DCLK2, Serine/threonine-protein kinase DCLK2 in Sus scrofa

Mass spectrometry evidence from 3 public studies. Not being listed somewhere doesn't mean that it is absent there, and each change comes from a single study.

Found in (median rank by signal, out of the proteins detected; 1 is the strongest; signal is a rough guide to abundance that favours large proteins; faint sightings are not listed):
- caudate nucleus	rank 990 of 5100 (1 study)
- cerebral cortex	rank 1000 of 4600 (1 study)
- pituitary gland	rank 2300 of 6400 (1 study)
- granulosa cells	rank 2800 of 4300 (1 study)